# Rattus norvegicus FYVE and coiled-coil domain-containing protein 1 (Fyco1)

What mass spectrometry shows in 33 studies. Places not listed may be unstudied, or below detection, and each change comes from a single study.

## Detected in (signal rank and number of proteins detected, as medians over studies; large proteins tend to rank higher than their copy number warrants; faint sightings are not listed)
• spermatocytes  no. 270 of 4300 (1 study)
• spermatids  no. 310 of 4200 (1 study)
• right atrium  no. 920 of 5700 (1 study)
• left atrium  no. 920 of 5600 (1 study)
• heart left ventricle  no. 790 of 3300 (4 studies, 290 to 2400)
• Sertoli cells  no. 970 of 4400 (1 study)
• primitive heart tube  no. 1300 of 7100 (1 study)
• left ventricle  no. 1100 of 5400 (1 study)
• right ventricle  no. 1200 of 5300 (1 study)
• cardiomyocytes  no. 1100 of 4000 (3 studies, 800 to 1600)
• testis  no. 1500 of 5600 (1 study)
• spinal cord  no. 1900 of 7100 (1 study)
• heart  no. 1900 of 6400 (3 studies, 640 to 2500)
• neurointermediate lobe of pituitary  no. 2200 of 7400 (2 studies, 2000 to 2400)
• kidney  no. 2300 of 7300 (3 studies, 1600 to 2700)
• INS-1 cells  no. 2000 of 5000 (1 study)
• atrial cardiomyocytes  no. 1900 of 4400 (1 study)
• skeletal muscle  no. 1800 of 3400 (1 study)
• bone marrow mesenchymal stromal cells  no. 2700 of 7300 (1 study)
• liver  no. 2000 of 3900 (6 studies, 540 to 2200)
• INS-1E cells  no. 3200 of 10000 (1 study)
• cardiac fibroblasts  no. 1700 of 2800 (1 study)
• lung  no. 3100 of 7600 (2 studies, 2400 to 3800)
• heart primordium  no. 3200 of 7200 (1 study)
• NR8383 cells  no. 3000 of 6000 (1 study)
• submandibular gland  no. 3100 of 4700 (1 study)
• kidney tubules  no. 3600 of 5900 (1 study)
• glomerulus  no. 3800 of 6200 (1 study)

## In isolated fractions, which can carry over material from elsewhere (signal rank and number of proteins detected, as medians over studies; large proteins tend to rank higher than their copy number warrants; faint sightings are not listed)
• INS-1E cells, cytoplasm  no. 1800 of 6800 (1 study)

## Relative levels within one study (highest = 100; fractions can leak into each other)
• testis 100, skeletal muscle 63, lung 46, kidney 40
• fractions of INS-1E cells: cytoplasm 100, whole 46, nucleus 18, membranes 18

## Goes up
• 3 days of differentiation vs undifferentiated myoblasts, in membrane-enriched fraction of rat L6 myoblast cell line differentiated into myotubes: 2.5-fold (n=3)
• 7-day myotubes vs undifferentiated myoblasts, in membrane-enriched fraction of rat L6 myoblast cell line differentiated into myotubes: 3.4-fold (n=3)

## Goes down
• Tbx18 transduction vs GFP transduction, in neonatal rat ventricular myocytes in culture: 1.4-fold (n=5)

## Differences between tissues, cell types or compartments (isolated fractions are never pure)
• cardiac fibroblasts vs cardiomyocytes, in Rattus norvegicus: 2.4-fold lower (n=3)
• cytoplasm vs total lysate, in Rattus norvegicus INS-1E cells: 1.7-fold higher (n=3)
• membrane fraction vs total lysate, in Rattus norvegicus INS-1E cells: 2.9-fold lower (n=3)
• nucleus vs total lysate, in Rattus norvegicus INS-1E cells: 2.7-fold lower (n=3)
• leg muscle vs kidney, in Rattus norvegicus: 1.7-fold higher (n=4)
• testis vs kidney, in Rattus norvegicus: 2.5-fold higher (n=4)